Title: GLYMA_20G072400, Uricase in Glycine max [A0A0R0E8N5]

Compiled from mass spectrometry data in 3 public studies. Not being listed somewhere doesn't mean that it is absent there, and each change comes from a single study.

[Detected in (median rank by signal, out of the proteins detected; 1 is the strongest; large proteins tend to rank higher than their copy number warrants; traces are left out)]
- root | no. 870 of 5500 (1 study)
- radicle | no. 910 of 3100 (1 study)
- leaf | no. 1600 of 7200 (1 study)

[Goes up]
- flooding (2 days) vs non-flooded, in wild type, in roots including hypocotyl of 4-day-old soybean seedlings, cultivar Enrei: 2.1× (n=3)
- flooding (2 days) vs non-flooded, in mutant line, in roots including hypocotyl of 4-day-old soybean seedlings, flooding-tolerant mutant line: 1.9× (n=3)